cathepsin X (CTSZ), Equus caballus [A0A3Q2GZB6]

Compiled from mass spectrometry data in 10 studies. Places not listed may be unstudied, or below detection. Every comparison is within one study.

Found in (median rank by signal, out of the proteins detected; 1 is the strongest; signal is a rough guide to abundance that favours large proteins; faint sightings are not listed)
  yolk sac fluid  rank 120 of 660 (1 study)
  synovial fluid  rank 250 of 670 (1 study)
  deep digital flexor tendon  rank 660 of 3900 (1 study)
  superficial digital flexor tendon  rank 720 of 4600 (1 study)
  seminal plasma  rank 260 of 550 (1 study)
  common digital extensor tendon  rank 680 of 3800 (1 study)
  articular cartilage  rank 650 of 3000 (1 study)
  left atrium  rank 860 of 3100 (3 studies, 460 to 2100)
  endometrium  rank 710 of 2000 (1 study)
  right atrium  rank 1200 of 3900 (2 studies, 430 to 1900)
  myofibroblasts  rank 1300 of 3200 (1 study)
  left ventricle  rank 1700 of 3600 (2 studies, 580 to 2700)
  right ventricle  rank 2400 of 4600 (1 study)